# Bacillus subtilis ldh, L-lactate dehydrogenase [P13714]

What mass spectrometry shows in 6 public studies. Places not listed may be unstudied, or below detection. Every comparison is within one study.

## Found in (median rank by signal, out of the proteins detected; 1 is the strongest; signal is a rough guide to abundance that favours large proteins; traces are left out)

- cultured cells; #450 of 1700 (3 studies, 260 to 780)
- pellicle biofilm; #620 of 2500 (1 study)
- spores and germinating cells; #480 of 1500 (1 study)

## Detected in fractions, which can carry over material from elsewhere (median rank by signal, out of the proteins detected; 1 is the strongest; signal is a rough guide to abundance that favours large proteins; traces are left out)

- cultured cells, soluble fraction; #370 of 1700 (1 study)

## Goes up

- stressosome component deletion vs wild type, untreated, in Bacillus subtilis PY79 cells with clean deletion of rsbRA-rsbS and all other stressosome components vs Bacillus subtilis PY79 wild-type cells: 4.2x (n=3)
- transition phase vs late exponential phase, wild type, in Bacillus subtilis 168 cells grown in LB: 21x (n=4)

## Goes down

- 3% ethanol (60 min) vs untreated, in rsbRA/rsbS stop-codon strain, in Bacillus subtilis PY79 cells with stop codons in rsbRA and rsbS and deletion of other stressosome components: 1.9x (n=3)
- 32 h vs 8 h of biofilm growth, in pellicle biofilm of Bacillus subtilis NCIB 3610: 190x (n=3)